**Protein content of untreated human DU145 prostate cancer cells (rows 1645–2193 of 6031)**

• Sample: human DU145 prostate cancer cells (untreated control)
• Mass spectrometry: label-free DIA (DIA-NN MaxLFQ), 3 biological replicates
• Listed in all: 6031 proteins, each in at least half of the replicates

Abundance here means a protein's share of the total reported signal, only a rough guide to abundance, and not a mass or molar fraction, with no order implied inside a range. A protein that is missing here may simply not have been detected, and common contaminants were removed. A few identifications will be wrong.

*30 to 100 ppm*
• AACS, Acetoacetyl-CoA synthetase
• ABCF2, ATP-binding cassette sub-family F member 2
• ABHD10, Palmitoyl-protein thioesterase ABHD10, mitochondrial
• ABHD17B, Alpha/beta hydrolase domain-containing protein 17B
• ABI1, Abl interactor 1
• ACAA2, 3-ketoacyl-CoA thiolase, mitochondrial
• ACAD9, Complex I assembly factor ACAD9, mitochondrial
• ACBD3, Golgi resident protein GCP60
• ACOT9, Acyl-coenzyme A thioesterase 9, mitochondrial
• ADAM10, Disintegrin and metalloproteinase domain-containing protein 10
• ADD1, Alpha-adducin
• ADGRE5, Adhesion G protein-coupled receptor E5
• ADISSP, Adipose-secreted signaling protein
• AFG2A, ATPase family gene 2 protein homolog A
• AGK, Acylglycerol kinase, mitochondrial
• AGPAT1, 1-acyl-sn-glycerol-3-phosphate acyltransferase alpha
• AGPAT2, 1-acyl-sn-glycerol-3-phosphate acyltransferase beta
• AGPAT5, 1-acyl-sn-glycerol-3-phosphate acyltransferase epsilon
• AKAP13, A-kinase anchor protein 13
• ALDH3A2, Aldehyde dehydrogenase family 3 member A2
• ALG2, Alpha-1,3/1,6-mannosyltransferase ALG2
• AP2A2, AP-2 complex subunit alpha-2
• AP3M1, AP-3 complex subunit mu-1
• AP3S1, AP-3 complex subunit sigma-1
• AP5B1, AP-5 complex subunit beta-1
• APOBEC3C, DNA dC->dU-editing enzyme APOBEC-3C
• ARAP1, Arf-GAP with Rho-GAP domain, ANK repeat and PH domain-containing protein 1
• ARGLU1, Arginine and glutamate-rich protein 1
• ARL2, ADP-ribosylation factor-like protein 2
• ARL8B, ADP-ribosylation factor-like protein 8B
• ARPC1A, Actin-related protein 2/3 complex subunit 1A
• ARPIN, Arpin
• ASL, Argininosuccinate lyase
• ASPSCR1, Tether containing UBX domain for GLUT4
• ATL2, Atlastin-2
• ATP5MK, ATP synthase F(0) complex subunit k, mitochondrial
• ATP6V0D1, V-type proton ATPase subunit d 1
• BAZ1A, Bromodomain adjacent to zinc finger domain protein 1A
• BCAT1, Branched-chain-amino-acid aminotransferase, cytosolic
• BCHE, Cholinesterase
• BCLAF1, Bcl-2-associated transcription factor 1
• BID, BH3-interacting domain death agonist
• BIN1, Myc box-dependent-interacting protein 1
• BOP1, Ribosome biogenesis protein BOP1
• C11orf54, Ester hydrolase C11orf54
• C11orf98, Uncharacterized protein C11orf98
• CAMK2B/CAMK2G/CAMK2D, Calcium/calmodulin-dependent protein kinase type II subunit beta
• CARNMT1, Carnosine N-methyltransferase
• CASP8, Caspase-8
• CAT, Catalase
• CAVIN3, Caveolae-associated protein 3
• CBL, E3 ubiquitin-protein ligase CBL
• CBS, Cystathionine beta-synthase
• CCDC124, Coiled-coil domain-containing protein 124
• CCN1, CCN family member 1
• CD9, CD9 antigen
• CDCP1, CUB domain-containing protein 1
• CDH3, Cadherin-3
• CDK7, Cyclin-dependent kinase 7
• CDV3, Protein CDV3 homolog
• CEP170, Centrosomal protein of 170 kDa
• CGN, Cingulin
• CHCHD3, MICOS complex subunit MIC19
• CHERP, Calcium homeostasis endoplasmic reticulum protein
• CHMP4B, Charged multivesicular body protein 4b
• CHMP5, Charged multivesicular body protein 5
• CHRAC1, Chromatin accessibility complex protein 1
• CIAO2B, Cytosolic iron-sulfur assembly component 2B
• CLASP1, CLIP-associating protein 1
• CLINT1, Clathrin interactor 1
• CLPTM1, Putative lipid scramblase CLPTM1
• CLPX, ATP-dependent clpX-like chaperone, mitochondrial
• CNOT2, CCR4-NOT transcription complex subunit 2
• CNOT3, CCR4-NOT transcription complex subunit 3
• CNOT9, CCR4-NOT transcription complex subunit 9
• CNP, 2',3'-cyclic-nucleotide 3'-phosphodiesterase
• COMMD4, COMM domain-containing protein 4
• COPG2, Coatomer subunit gamma-2
• COPS8, COP9 signalosome complex subunit 8
• COX5A, Cytochrome c oxidase subunit 5A, mitochondrial
• COX5B, Cytochrome c oxidase subunit 5B, mitochondrial
• CPOX, Oxygen-dependent coproporphyrinogen-III oxidase, mitochondrial
• CPSF2, Cleavage and polyadenylation specificity factor subunit 2
• CPT1A, Carnitine O-palmitoyltransferase 1, liver isoform
• CRABP2, Cellular retinoic acid-binding protein 2
• CRTAP, Cartilage-associated protein
• CSNK1A1, Casein kinase I isoform alpha
• CSTF3, Cleavage stimulation factor subunit 3
• CTBP1, C-terminal-binding protein 1
• CTSA, Lysosomal protective protein
• DAG1, Dystroglycan 1
• DBNL, Drebrin-like protein
• DBR1, Lariat debranching enzyme
• DCAF13, DDB1- and CUL4-associated factor 13
• DCAF8, DDB1- and CUL4-associated factor 8
• DCBLD2, Discoidin, CUB and LCCL domain-containing protein 2
• DCTN4, Dynactin subunit 4
• DCTPP1, dCTP pyrophosphatase 1
• DDX50, ATP-dependent RNA helicase DDX50
• DDX54, ATP-dependent RNA helicase DDX54
• DDX56, Probable ATP-dependent RNA helicase DDX56
• DENR, Density-regulated protein
• DERA, Deoxyribose-phosphate aldolase
• DHX16, Pre-mRNA-splicing factor ATP-dependent RNA helicase DHX16
• DHX29, ATP-dependent RNA helicase DHX29
• DLGAP5, Disks large-associated protein 5
• DNAAF10, Dynein axonemal assembly factor 10
• DNAAF5, Dynein axonemal assembly factor 5
• DNAJC10, DnaJ homolog subfamily C member 10
• DNAJC11, DnaJ homolog subfamily C member 11
• DNAJC3, DnaJ homolog subfamily C member 3
• DNPEP, Aspartyl aminopeptidase
• DOHH, Deoxyhypusine hydroxylase
• DPY19L1, Protein C-mannosyl-transferase DPY19L1
• DR1, Protein Dr1
• DST, Dystonin
• DUS3L, tRNA-dihydrouridine(47) synthase [NAD(P)(+)]-like
• DUSP3, Dual specificity protein phosphatase 3
• DYNC1LI1, Cytoplasmic dynein 1 light intermediate chain 1
• ECE1, Endothelin-converting enzyme 1
• ECI1, Enoyl-CoA delta isomerase 1, mitochondrial
• EDC4, Enhancer of mRNA-decapping protein 4
• EDF1, Endothelial differentiation-related factor 1
• EEA1, Early endosome antigen 1
• EFL1, Elongation factor-like GTPase 1
• EIF2B1, Translation initiation factor eIF2B subunit alpha
• EIF2D, Eukaryotic translation initiation factor 2D
• ELMO3, Engulfment and cell motility protein 3
• ELP2, Elongator complex protein 2
• EMC7, Endoplasmic reticulum membrane protein complex subunit 7
• EMC8, ER membrane protein complex subunit 8
• EMD, Emerin
• ERAP2, Endoplasmic reticulum aminopeptidase 2
• ERG28, Ergosterol biosynthetic protein 28 homolog
• ERGIC1, Endoplasmic reticulum-Golgi intermediate compartment protein 1
• EXOC4, Exocyst complex component 4
• EXOSC4, Exosome complex component RRP41
• EXOSC5, Exosome complex component RRP46
• EXOSC7, Exosome complex component RRP42
• FADS2, Acyl-CoA 6-desaturase
• FAHD1, Oxaloacetate tautomerase FAHD1, mitochondrial
• FAM162A, Protein FAM162A
• FAM177A1, Protein FAM177A1
• FAM3C, Protein FAM3C
• FAM91A1, Protein FAM91A1
• FASTKD2, FAST kinase domain-containing protein 2, mitochondrial
• FBXO22, F-box only protein 22
• FBXO7, F-box only protein 7
• FDXR, NADPH:adrenodoxin oxidoreductase, mitochondrial
• FIP1L1, Pre-mRNA 3'-end-processing factor FIP1
• FIS1, Mitochondrial fission 1 protein
• FKBP9, Peptidyl-prolyl cis-trans isomerase FKBP9
• FLOT1, Flotillin-1
• FNTA, Protein farnesyltransferase/geranylgeranyltransferase type-1 subunit alpha
• FTH1, Ferritin heavy chain
• FTSJ3, pre-rRNA 2'-O-ribose RNA methyltransferase FTSJ3
• FUBP3, Far upstream element-binding protein 3
• FXR2, RNA-binding protein FXR2
• G3BP2, Ras GTPase-activating protein-binding protein 2
• GABARAPL2, Gamma-aminobutyric acid receptor-associated protein-like 2
• GALE, UDP-glucose 4-epimerase
• GALK1, Galactokinase
• GALM, Galactose mutarotase
• GAR1, H/ACA ribonucleoprotein complex subunit 1
• GATD1, Glutamine amidotransferase-like class 1 domain-containing protein 1
• GBA1, Lysosomal acid glucosylceramidase
• GBE1, 1,4-alpha-glucan-branching enzyme
• GIGYF2, GRB10-interacting GYF protein 2
• GLA, Alpha-galactosidase A
• GMDS, GDP-mannose 4,6 dehydratase
• GMFB, Glia maturation factor beta
• GOLPH3, Golgi phosphoprotein 3
• GORASP2, Golgi reassembly-stacking protein 2
• GPX8, Probable glutathione peroxidase 8
• GRB10, Growth factor receptor-bound protein 10
• GSPT1/GSPT2, Eukaryotic peptide chain release factor GTP-binding subunit ERF3A
• GSTK1, Glutathione S-transferase kappa 1
• GTF2F1, General transcription factor IIF subunit 1
• GTF2H4, General transcription factor IIH subunit 4
• GTF3C3, General transcription factor 3C polypeptide 3
• H1-0, Histone H1.0
• H2AZ1/H2AZ2, Histone H2A.Z
• H2BC26, Histone H2B type 3-B
• HADH, Hydroxyacyl-coenzyme A dehydrogenase, mitochondrial
• HAGH, Hydroxyacylglutathione hydrolase, mitochondrial
• HDAC1, Histone deacetylase 1
• HEATR3, HEAT repeat-containing protein 3
• HELLS, Lymphoid-specific helicase
• HERC4, Probable E3 ubiquitin-protein ligase HERC4
• HGH1, Protein HGH1 homolog
• HIBADH, 3-hydroxyisobutyrate dehydrogenase, mitochondrial
• HLTF, Helicase-like transcription factor
• HMOX1, Heme oxygenase 1
• HSDL2, Hydroxysteroid dehydrogenase-like protein 2
• HSP90AA4P, Putative heat shock protein HSP 90-alpha A4
• HTATSF1, 17S U2 SnRNP complex component HTATSF1
• ICMT, Protein-S-isoprenylcysteine O-methyltransferase
• IDH2, Isocitrate dehydrogenase [NADP], mitochondrial
• IGF2BP2, Insulin-like growth factor 2 mRNA-binding protein 2
• IGF2BP3, Insulin-like growth factor 2 mRNA-binding protein 3
• IK, Protein Red
• IMP3, U3 small nucleolar ribonucleoprotein protein IMP3
• INTS3, Integrator complex subunit 3
• IRGQ, Immunity-related GTPase family Q protein
• ITPA, Inosine triphosphate pyrophosphatase
• IWS1, Protein IWS1 homolog
• JMJD6, Bifunctional arginine demethylase and lysyl-hydroxylase JMJD6
• JUP, Junction plakoglobin
• KDELR1, ER lumen protein-retaining receptor 1
• KDM2A, Lysine-specific demethylase 2A
• KIF2A, Kinesin-like protein KIF2A
• KIFC1, Kinesin-like protein KIFC1
• KPNA1, Importin subunit alpha-5
• KPNA3, Importin subunit alpha-4
• KRR1, KRR1 small subunit processome component homolog
• KTN1, Kinectin
• KYAT3, Kynurenine--oxoglutarate transaminase 3
• LAMB3, Laminin subunit beta-3
• LANCL1, Glutathione S-transferase LANCL1
• LARP1B/LARP1, La-related protein 1B
• LARP4, La-related protein 4
• LARP4B, La-related protein 4B
• LAS1L, Ribosomal biogenesis protein LAS1L
• LCLAT1, Lysocardiolipin acyltransferase 1
• LDAH, Lipid droplet-associated hydrolase
• LEMD2, LEM domain-containing protein 2
• LIMS1, LIM and senescent cell antigen-like-containing domain protein 1
• LIN7C, Protein lin-7 homolog C
• LLGL1, Lethal(2) giant larvae protein homolog 1
• LNPEP, Leucyl-cystinyl aminopeptidase
• LRRC40, Leucine-rich repeat-containing protein 40
• LSG1, Large subunit GTPase 1 homolog
• LSM1, U6 snRNA-associated Sm-like protein LSm1
• LSM12, Protein LSM12
• LSS, Lanosterol synthase
• LUC7L2, Putative RNA-binding protein Luc7-like 2
• LUZP1, Leucine zipper protein 1
• LYPLAL1, Lysophospholipase-like protein 1
• M6PR, Cation-dependent mannose-6-phosphate receptor
• MACF1, Microtubule-actin cross-linking factor 1, isoforms 1/2/3/4/5
• MAGED2, Melanoma-associated antigen D2
• MCCC2, Methylcrotonoyl-CoA carboxylase beta chain, mitochondrial
• MCU, Calcium uniporter protein, mitochondrial
• ME2, NAD-dependent malic enzyme, mitochondrial
• METAP1, Methionine aminopeptidase 1
• METTL13, eEF1A lysine and N-terminal methyltransferase
• MGST2, Microsomal glutathione S-transferase 2
• MICAL3, [F-actin]-monooxygenase MICAL3
• MINPP1, Multiple inositol polyphosphate phosphatase 1
• MOB4, MOB-like protein phocein
• MORF4L1, Mortality factor 4-like protein 1
• MRPL15, Large ribosomal subunit protein uL15m
• MRPL19, Large ribosomal subunit protein bL19m
• MRPL21, Large ribosomal subunit protein bL21m
• MRPL37, Large ribosomal subunit protein mL37
• MRPL39, Large ribosomal subunit protein mL39
• MRPL4, Large ribosomal subunit protein uL4m
• MRPL45, Large ribosomal subunit protein mL45
• MRPL58, Large ribosomal subunit protein mL62
• MRPS16, Small ribosomal subunit protein bS16m
• MRPS17, Small ribosomal subunit protein uS17m
• MRPS27, Small ribosomal subunit protein mS27
• MRPS7, Small ribosomal subunit protein uS7m
• MRTO4, mRNA turnover protein 4 homolog
• MSH2, DNA mismatch repair protein Msh2
• MSH6, DNA mismatch repair protein Msh6
• MTFP1, Mitochondrial fission process protein 1
• MTHFD1L, Monofunctional C1-tetrahydrofolate synthase, mitochondrial
• MYG1, MYG1 exonuclease
• NAPG, Gamma-soluble NSF attachment protein
• NCKAP1, Nck-associated protein 1
• NDUFA10, NADH dehydrogenase [ubiquinone] 1 alpha subcomplex subunit 10, mitochondrial
• NDUFA11, NADH dehydrogenase [ubiquinone] 1 alpha subcomplex subunit 11
• NDUFA9, NADH dehydrogenase [ubiquinone] 1 alpha subcomplex subunit 9, mitochondrial
• NDUFAF2, NADH dehydrogenase [ubiquinone] 1 alpha subcomplex assembly factor 2
• NDUFB4, NADH dehydrogenase [ubiquinone] 1 beta subcomplex subunit 4
• NDUFS7, NADH dehydrogenase [ubiquinone] iron-sulfur protein 7, mitochondrial
• NDUFV1, NADH dehydrogenase [ubiquinone] flavoprotein 1, mitochondrial
• NEDD4, E3 ubiquitin-protein ligase NEDD4
• NEK9, Serine/threonine-protein kinase Nek9
• NELFA, Negative elongation factor A
• NELFB, Negative elongation factor B
• NEU1, Sialidase-1
• NIP7, 60S ribosome subunit biogenesis protein NIP7 homolog
• NIPA1, Magnesium transporter NIPA1
• NIPSNAP1, Protein NipSnap homolog 1
• NIPSNAP2, Protein NipSnap homolog 2
• NLE1, Notchless protein homolog 1
• NME7, Nucleoside diphosphate kinase homolog 7
• NMT2, Glycylpeptide N-tetradecanoyltransferase 2
• NOL11, Nucleolar protein 11
• NOL6, Nucleolar protein 6
• NOL9, Polynucleotide 5'-hydroxyl-kinase NOL9
• NOLC1, Nucleolar and coiled-body phosphoprotein 1
• NOP16, Nucleolar protein 16
• NOP56, Nucleolar protein 56
• NPC1, NPC intracellular cholesterol transporter 1
• NPM3, Nucleoplasmin-3
• NQO2, Ribosyldihydronicotinamide dehydrogenase [quinone]
• NSA2, Ribosome biogenesis protein NSA2 homolog
• NT5C2, Cytosolic purine 5'-nucleotidase
• NT5DC1, 5'-nucleotidase domain-containing protein 1
• NT5E, 5'-nucleotidase
• NTMT1, N-terminal Xaa-Pro-Lys N-methyltransferase 1
• NTPCR, Cancer-related nucleoside-triphosphatase
• NUDCD2, NudC domain-containing protein 2
• NUDT1, Oxidized purine nucleoside triphosphate hydrolase
• NUDT19, Acyl-coenzyme A diphosphatase NUDT19
• NUFIP2, FMR1-interacting protein NUFIP2
• NUMB, Protein numb homolog
• NUP214, Nuclear pore complex protein Nup214
• NUP43, Nucleoporin Nup43
• NUP62, Nuclear pore glycoprotein p62
• NUP85, Nuclear pore complex protein Nup85
• NUP98, Nuclear pore complex protein Nup98-Nup96
• NXF1, Nuclear RNA export factor 1
• OGFOD1, Prolyl 3-hydroxylase OGFOD1
• OSBPL9, Oxysterol-binding protein-related protein 9
• OSTF1, Osteoclast-stimulating factor 1
• OVCA2, Esterase OVCA2
• OXA1L, Mitochondrial inner membrane protein OXA1L
• PACC1, Proton-activated chloride channel
• PACSIN2, Protein kinase C and casein kinase substrate in neurons protein 2
• PAF1, RNA polymerase II-associated factor 1 homolog
• PAK1IP1, p21-activated protein kinase-interacting protein 1
• PALS1, Protein PALS1
• PALS2, Protein PALS2
• PAPSS1, Bifunctional 3'-phosphoadenosine 5'-phosphosulfate synthase 1
• PARD6B, Partitioning defective 6 homolog beta
• PARP4, Protein mono-ADP-ribosyltransferase PARP4
• PATL1, Protein PAT1 homolog 1
• PAXX, Protein PAXX
• PC, Pyruvate carboxylase, mitochondrial
• PCM1, Pericentriolar material 1 protein
• PCNP, PEST proteolytic signal-containing nuclear protein
• PDCD11, Protein RRP5 homolog
• PDCD2L, Programmed cell death protein 2-like
• PDCL3, Phosducin-like protein 3
• PDHB, Pyruvate dehydrogenase E1 component subunit beta, mitochondrial
• PFDN4, Prefoldin subunit 4
• PGP, Glycerol-3-phosphate phosphatase
• PHF6, PHD finger protein 6
• PIGU, GPI-anchor transamidase component PIGU
• PIN1, Peptidyl-prolyl cis-trans isomerase NIMA-interacting 1
• PITHD1, PITH domain-containing protein 1
• PITPNB, Phosphatidylinositol transfer protein beta isoform
• PLAA, Phospholipase A-2-activating protein
• PLCB3, 1-phosphatidylinositol 4,5-bisphosphate phosphodiesterase beta-3
• PLOD3, Multifunctional procollagen lysine hydroxylase and glycosyltransferase LH3
• PLP2, Proteolipid protein 2
• PLPBP, Pyridoxal phosphate homeostasis protein
• PMM2, Phosphomannomutase 2
• PMVK, Phosphomevalonate kinase
• PNPO, Pyridoxine-5'-phosphate oxidase
• POLD2, DNA polymerase delta subunit 2
• POLDIP3, Polymerase delta-interacting protein 3
• POLE3, DNA polymerase epsilon subunit 3
• POLR2E, DNA-directed RNA polymerases I, II, and III subunit RPABC1
• POLRMT, DNA-directed RNA polymerase, mitochondrial
• PPA2, Inorganic pyrophosphatase 2, mitochondrial
• PPIL4, Peptidyl-prolyl cis-trans isomerase-like 4
• PPM1B, Protein phosphatase 1B
• PPP1R18, Phostensin
• PPP1R7, Protein phosphatase 1 regulatory subunit 7
• PPP1R8, Nuclear inhibitor of protein phosphatase 1
• PPP2R1B, Serine/threonine-protein phosphatase 2A 65 kDa regulatory subunit A beta isoform
• PPP2R5E, Serine/threonine-protein phosphatase 2A 56 kDa regulatory subunit epsilon isoform
• PPP3CB/PPP3CA, Serine/threonine-protein phosphatase 2B catalytic subunit beta isoform
• PPP4R3A, Serine/threonine-protein phosphatase 4 regulatory subunit 3A
• PPP5C, Serine/threonine-protein phosphatase 5
• PRKAG1, 5'-AMP-activated protein kinase subunit gamma-1
• PRKAR2A, cAMP-dependent protein kinase type II-alpha regulatory subunit
• PRKCI, Protein kinase C iota type
• PRMT3, Protein arginine N-methyltransferase 3
• PRPF3, U4/U6 small nuclear ribonucleoprotein Prp3
• PRPS1, Ribose-phosphate pyrophosphokinase 1
• PRPSAP1, Phosphoribosyl pyrophosphate synthase-associated protein 1
• PRPSAP2, Phosphoribosyl pyrophosphate synthase-associated protein 2
• PRTFDC1, Phosphoribosyltransferase domain-containing protein 1
• PSMB8, Proteasome subunit beta type-8
• PSME4, Proteasome activator complex subunit 4
• PTCD3, Small ribosomal subunit protein mS39
• PTGES2, Prostaglandin E synthase 2
• PTPN11, Tyrosine-protein phosphatase non-receptor type 11
• PTPN12, Tyrosine-protein phosphatase non-receptor type 12
• PTPRF, Receptor-type tyrosine-protein phosphatase F
• PUM3, Pumilio homolog 3
• PURA, Transcriptional activator protein Pur-alpha
• PUS1, Pseudouridylate synthase 1 homolog
• PUS7, Pseudouridylate synthase 7 homolog
• PWP1, Periodic tryptophan protein 1 homolog
• QKI, KH domain-containing RNA-binding protein QKI
• QSOX2, Sulfhydryl oxidase 2
• QTRT2, Queuine tRNA-ribosyltransferase accessory subunit 2
• RAB1B, Ras-related protein Rab-1B
• RAB34, Ras-related protein Rab-34
• RAB3B, Ras-related protein Rab-3B
• RAB3GAP1, Rab3 GTPase-activating protein catalytic subunit
• RAB3GAP2, Rab3 GTPase-activating protein non-catalytic subunit
• RAB5A, Ras-related protein Rab-5A
• RABGGTB, Geranylgeranyl transferase type-2 subunit beta
• RAE1, mRNA export factor RAE1
• RANBP3, Ran-binding protein 3
• RAP2B, Ras-related protein Rap-2b
• RBBP7, Histone-binding protein RBBP7
• RBFOX2, RNA binding protein fox-1 homolog 2
• RBL1, Retinoblastoma-like protein 1
• RBM22, Pre-mRNA-splicing factor RBM22
• RBMS2, RNA-binding motif, single-stranded-interacting protein 2
• RCL1, RNA 3'-terminal phosphate cyclase-like protein
• RDH14, Retinol dehydrogenase 14
• RETREG3, Reticulophagy regulator 3
• RIN1, Ras and Rab interactor 1
• RIOX1, Ribosomal oxygenase 1
• RMDN1, Regulator of microtubule dynamics protein 1
• RNF213, E3 ubiquitin-protein ligase RNF213
• RPAP3, RNA polymerase II-associated protein 3
• RPF2, Ribosome production factor 2 homolog
• RPP38, Ribonuclease P protein subunit p38
• RPUSD2, Pseudouridylate synthase RPUSD2
• RRAS, Ras-related protein R-Ras
• RRP1, Ribosomal RNA processing protein 1 homolog A
• RRP1B, Ribosomal RNA processing protein 1 homolog B
• RRS1, Ribosome biogenesis regulatory protein homolog
• RTKN, Rhotekin
• S100A13, Protein S100-A13
• SACM1L, Phosphatidylinositol-3-phosphatase SAC1
• SAMHD1, Deoxynucleoside triphosphate triphosphohydrolase SAMHD1
• SARS2, Serine--tRNA ligase, mitochondrial
• SART1, U4/U6.U5 tri-snRNP-associated protein 1
• SBNO1, Protein strawberry notch homolog 1
• SCAF4, SR-related and CTD-associated factor 4
• SCARB1, Scavenger receptor class B member 1
• SCARB2, Lysosome membrane protein 2
• SCP2, Sterol carrier protein 2
• SEC13, Protein SEC13 homolog
• SEC16A, Protein transport protein Sec16A
• SEC61A1, Protein transport protein Sec61 subunit alpha isoform 1
• SEH1L, Nucleoporin SEH1
• SEMA3C, Semaphorin-3C
• SEPTIN11, Septin-11
• SETD3, Actin-histidine N-methyltransferase
• SGPL1, Sphingosine-1-phosphate lyase 1
• SIGMAR1, Sigma non-opioid intracellular receptor 1
• SLC27A4, Long-chain fatty acid transport protein 4
• SLC4A1AP, Kanadaptin
• SLC4A2, Anion exchange protein 2
• SLC6A6, Sodium- and chloride-dependent taurine transporter
• SLFN13/SLFN11, Schlafen family member 13
• SMCHD1, Structural maintenance of chromosomes flexible hinge domain-containing protein 1
• SMG9, Nonsense-mediated mRNA decay factor SMG9
• SMS, Spermine synthase
• SMU1, WD40 repeat-containing protein SMU1
• SNAP23, Synaptosomal-associated protein 23
• SNTB2, Beta-2-syntrophin
• SNW1, SNW domain-containing protein 1
• SNX12, Sorting nexin-12
• SNX17, Sorting nexin-17
• SOAT1, Sterol O-acyltransferase 1
• SORBS3, Vinexin
• SPAG5, Sperm-associated antigen 5
• SPAG9, C-Jun-amino-terminal kinase-interacting protein 4
• SPTLC1, Serine palmitoyltransferase 1
• SRP19, Signal recognition particle 19 kDa protein
• SRPK1, SRSF protein kinase 1
• SRRM1, Serine/arginine repetitive matrix protein 1
• SRXN1, Sulfiredoxin-1
• STEAP3, Metalloreductase STEAP3
• STIM1, Stromal interaction molecule 1
• STK24, Serine/threonine-protein kinase 24
• STX7, Syntaxin-7
• STXBP1, Syntaxin-binding protein 1
• SUCLA2, Succinate--CoA ligase [ADP-forming] subunit beta, mitochondrial
• SUMF2, Inactive C-alpha-formylglycine-generating enzyme 2
• SYMPK, Symplekin
• TACSTD2, Tumor-associated calcium signal transducer 2
• TAF15, TATA-binding protein-associated factor 2N
• TAOK3, Serine/threonine-protein kinase TAO3
• TARS2, Threonine--tRNA ligase, mitochondrial
• TBC1D15, TBC1 domain family member 15
• TBCD, Tubulin-specific chaperone D
• TBL3, Transducin beta-like protein 3
• TES, Testin
• TEX10, Testis-expressed protein 10
• TFAM, Transcription factor A, mitochondrial
• TFIP11, Tuftelin-interacting protein 11
• THEM6, Protein THEM6
• THG1L, Probable tRNA(His) guanylyltransferase
• THOC1, THO complex subunit 1
• TIAL1, Nucleolysin TIAR
• TIGAR, Fructose-2,6-bisphosphatase TIGAR
• TIMM23, Mitochondrial import inner membrane translocase subunit Tim23
• TMED4, Transmembrane emp24 domain-containing protein 4
• TNKS1BP1, 182 kDa tankyrase-1-binding protein
• TOMM22, Mitochondrial import receptor subunit TOM22 homolog
• TOP2A, DNA topoisomerase 2-alpha
• TOR1AIP2, Torsin-1A-interacting protein 2
• TP53BP1, TP53-binding protein 1
• TPBG, Trophoblast glycoprotein
• TPP2, Tripeptidyl-peptidase 2
• TPX2, Targeting protein for Xklp2
• TRIM25, E3 ubiquitin/ISG15 ligase TRIM25
• TRIP12, E3 ubiquitin-protein ligase TRIP12
• TRMT5, tRNA (guanine(37)-N(1))-methyltransferase
• TRNT1, CCA tRNA nucleotidyltransferase 1, mitochondrial
• TSFM, Elongation factor Ts, mitochondrial
• TTC27, Tetratricopeptide repeat protein 27
• TUBGCP2, Gamma-tubulin complex component 2
• TUSC3, Dolichyl-diphosphooligosaccharide--protein glycosyltransferase subunit TUSC3
• TXNDC9, Thioredoxin domain-containing protein 9
• TXNRD2, Thioredoxin reductase 2, mitochondrial
• UBE2Q1, Ubiquitin-conjugating enzyme E2 Q1
• UBE2S, Ubiquitin-conjugating enzyme E2 S
• UBR1, E3 ubiquitin-protein ligase UBR1
• UFL1, E3 UFM1-protein ligase 1
• UHRF1, E3 ubiquitin-protein ligase UHRF1
• UQCRQ, Cytochrome b-c1 complex subunit 8
• URB1, Nucleolar pre-ribosomal-associated protein 1
• URB2, Unhealthy ribosome biogenesis protein 2 homolog
• URM1, Ubiquitin-related modifier 1
• USP25, Ubiquitin carboxyl-terminal hydrolase 25
• USP39, Ubiquitin carboxyl-terminal hydrolase 39
• USP8, Ubiquitin carboxyl-terminal hydrolase 8
• USP9X, Ubiquitin carboxyl-terminal hydrolase 9X
• USP9Y/USP9X, Ubiquitin carboxyl-terminal hydrolase 9Y
• UTP18, U3 small nucleolar RNA-associated protein 18 homolog
• UTP20, Small subunit processome component 20 homolog
• VAC14, Protein VAC14 homolog
• VAMP3, Vesicle-associated membrane protein 3
• VMA21, Vacuolar ATPase assembly integral membrane protein VMA21
• VPS25, Vacuolar protein-sorting-associated protein 25
• VPS36, Vacuolar protein-sorting-associated protein 36
• VPS51, Vacuolar protein sorting-associated protein 51 homolog
• VRK2, Serine/threonine-protein kinase VRK2
• WDHD1, WD repeat and HMG-box DNA-binding protein 1
• WDR3, WD repeat-containing protein 3
• WDR36, WD repeat-containing protein 36
• WDR4, tRNA (guanine-N(7)-)-methyltransferase non-catalytic subunit WDR4
• WDR43, WD repeat-containing protein 43
• WDR5, WD repeat-containing protein 5
• XPNPEP1, Xaa-Pro aminopeptidase 1
• YARS2, Tyrosine--tRNA ligase, mitochondrial
• YBX3, Y-box-binding protein 3
• YKT6, Synaptobrevin homolog YKT6
• YLPM1, YLP motif-containing protein 1
• YTHDF3, YTH domain-containing family protein 3
• ZFR, Zinc finger RNA-binding protein
• ZNF638, Zinc finger protein 638
• ZPR1, Zinc finger protein ZPR1